== NCU01919 – Ubiquitin carboxyl-terminal hydrolase, Neurospora crassa [Q7SH87] ==

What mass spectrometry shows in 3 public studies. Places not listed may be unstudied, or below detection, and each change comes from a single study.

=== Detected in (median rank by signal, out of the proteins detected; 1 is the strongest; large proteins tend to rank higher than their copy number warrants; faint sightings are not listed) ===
• mycelium  rank 550 of 3600 (1 study)
• conidia  rank 550 of 3600 (1 study)
• cultured cells  rank 590 of 3200 (2 studies, 550 to 630)